Title: Bos taurus AASS (Alpha-aminoadipic semialdehyde synthase, mitochondrial) [A8E657]

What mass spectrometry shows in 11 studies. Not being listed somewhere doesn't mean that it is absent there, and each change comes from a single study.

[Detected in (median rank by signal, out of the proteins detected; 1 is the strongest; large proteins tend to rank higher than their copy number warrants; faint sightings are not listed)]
- kidney — no. 270 of 5200 (1 study)
- testis — no. 550 of 4400 (1 study)
- submandibular gland — no. 670 of 3100 (1 study)
- sperm — no. 920 of 1700 (3 studies, 620 to 1200)
- arcuate nucleus — no. 1700 of 4300 (1 study)
- granulosa cells — no. 2100 of 4100 (1 study)
- myoblasts — no. 2300 of 4800 (1 study)
- anterior pituitary — no. 2200 of 3800 (1 study)

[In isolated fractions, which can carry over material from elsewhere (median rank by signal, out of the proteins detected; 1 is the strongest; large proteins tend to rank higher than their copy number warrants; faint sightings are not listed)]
- heart, mitochondria — no. 400 of 3500 (1 study)

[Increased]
- conventional differentiation medium vs undifferentiated myoblasts in myoblast medium — primary bovine myoblast lines derived from skeletal muscle and expanded in culture — 2.2× (n=2)